== Acadsb – Short/branched chain specific acyl-CoA dehydrogenase, mitochondrial in Rattus norvegicus ==

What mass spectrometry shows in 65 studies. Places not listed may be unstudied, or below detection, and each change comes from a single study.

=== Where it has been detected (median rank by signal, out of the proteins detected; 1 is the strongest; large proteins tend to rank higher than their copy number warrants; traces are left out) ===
kidney tubules — rank 280 of 5900 (1 study)
right atrium — rank 570 of 5700 (1 study)
glomerulus — rank 600 of 6200 (1 study)
left atrium — rank 570 of 5600 (1 study)
right ventricle — rank 580 of 5300 (1 study)
left ventricle — rank 670 of 5400 (1 study)
tibialis anterior muscle — rank 240 of 640 (1 study)
bone marrow mesenchymal stromal cells — rank 800 of 7300 (1 study)
liver — rank 620 of 3000 (14 studies, middle half 470 to 720)
kidney — rank 890 of 4000 (6 studies, 550 to 1500)
trigeminal ganglion — rank 1100 of 4800 (1 study)
primary hepatocytes — rank 790 of 2200 (1 study)
Sertoli cells — rank 1200 of 4400 (1 study)
heart left ventricle — rank 1000 of 3300 (4 studies, 800 to 2100)
liver microtissues — rank 540 of 880 (1 study)
heart — rank 1100 of 3100 (12 studies, middle half 980 to 1200)
muscle — rank 800 of 1400 (1 study)
ovary — rank 1100 of 2400 (1 study)
submandibular gland — rank 1600 of 4700 (1 study)
cardiac fibroblasts — rank 1300 of 2800 (1 study)
skeletal muscle — rank 1600 of 3400 (1 study)
lung — rank 2500 of 7600 (2 studies, 2400 to 2500)
heart ventricle — rank 1400 of 2100 (1 study)
cortical neurons — rank 1800 of 3300 (2 studies, 1300 to 2300)
oligodendrocyte precursor cells — rank 2000 of 3400 (1 study)
neurointermediate lobe of pituitary — rank 2900 of 7400 (2 studies, 2900 to 3000)
lateral septum — rank 2200 of 3800 (1 study)
R28 cells — rank 2300 of 4200 (1 study)
brain — rank 2700 of 5500 (2 studies, 1700 to 3700)
spinal cord — rank 3000 of 6600 (3 studies, 1800 to 4100)
cardiomyocytes — rank 2400 of 4000 (3 studies, 1900 to 2600)
frontal cortex — rank 3300 of 6700 (1 study)
atrial cardiomyocytes — rank 2800 of 4400 (1 study)
NR8383 cells — rank 3300 of 6000 (1 study)
nucleus accumbens — rank 3400 of 5900 (2 studies, 2400 to 4500)
hippocampus — rank 4000 of 8000 (3 studies, 3400 to 4400)
cerebellar white matter — rank 3300 of 4900 (1 study)

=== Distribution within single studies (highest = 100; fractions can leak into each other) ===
liver 100, kidney 45, heart 28, skeletal muscle 11, down to brain 4
kidney 100, skeletal muscle 25, lung 14, testis 7
microvascular fragment spheroids 100, tumor cell spheroids 44, angiotumoroids 22

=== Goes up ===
Rbm20 knockout vs wild type [ventricular heart tissue of 3-week-old rats]: 3.1× (n=8)
3 days of differentiation vs undifferentiated myoblasts [membrane-enriched fraction of rat L6 myoblast cell line differentiated into myotubes]: 1.4× (n=3)
7-day myotubes vs undifferentiated myoblasts [membrane-enriched fraction of rat L6 myoblast cell line differentiated into myotubes]: 1.8× (n=3)

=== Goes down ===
angiotumoroid (tumor cells plus microvascular fragments) vs tumor cell spheroid [angiotumoroids of primary rat breast tumor cells co-cultured with adipose-derived microvascular fragments in low-attachment culture vs spheroids of primary rat breast tumor cells grown in low-attachment culture]: 2× (n=4)
angiotumoroid (tumor cells plus microvascular fragments) vs microvascular fragment spheroid [angiotumoroids of primary rat breast tumor cells co-cultured with adipose-derived microvascular fragments in low-attachment culture vs spheroids of rat adipose-derived microvascular fragments grown in low-attachment culture]: 4.3× (n=4)
pregnancy (day 18 of gestation) vs non-pregnant [liver of adult female Wistar rats]: 1.7× (n=7)

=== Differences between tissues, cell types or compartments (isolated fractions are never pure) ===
cardiac fibroblasts vs cardiomyocytes [Rattus norvegicus]: 2.1× higher (n=3)
kidney vs lung [Rattus norvegicus]: 7.5× higher (n=8, technical repeats)
kidney vs liver [Rattus norvegicus]: 1.9× lower (n=3)
tubules vs glomeruli, after ex vivo perifusion [Rattus norvegicus]: 3.1× higher (n=3)
liver vs brain [Rattus norvegicus]: 23× higher (n=8, technical repeats)
lung vs kidney [Rattus norvegicus]: 7.4× lower (n=4)
skeletal muscle vs heart [Rattus norvegicus]: 2.3× lower (n=8, technical repeats)
leg muscle vs kidney [Rattus norvegicus]: 3.6× lower (n=4)
testis vs liver, both fresh frozen [Rattus norvegicus]: 7× lower (n=4)
testis vs kidney [Rattus norvegicus]: 14× lower (n=4)
testis vs liver [Rattus norvegicus]: 3.1× lower (n=3)